# Mus musculus Plpp4 (Phospholipid phosphatase 4)

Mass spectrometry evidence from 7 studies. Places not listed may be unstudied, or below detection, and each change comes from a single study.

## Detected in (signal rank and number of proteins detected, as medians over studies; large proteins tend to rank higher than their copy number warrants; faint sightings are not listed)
hippocampus; rank 3800 of 6600 (2 studies, 3500 to 4200)
brain; rank 5500 of 9100 (2 studies, 4400 to 6600)

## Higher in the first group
imiquimod with vehicle gel vs vehicle gel only [back skin of adult mice]: quantified only in IMQ + vehicle (n=6)
glutamatergic neuron-specific Fbxo7 knockout vs wild type [synaptic membrane fraction from striatum of mice]: 2.1x (n=3)

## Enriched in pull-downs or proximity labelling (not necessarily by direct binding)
PSD95 intrabody-TurboID vs control TurboID [biotinylated proteins captured from hippocampal CA1 pyramidal neurons of mice]: 2.3x (n=4)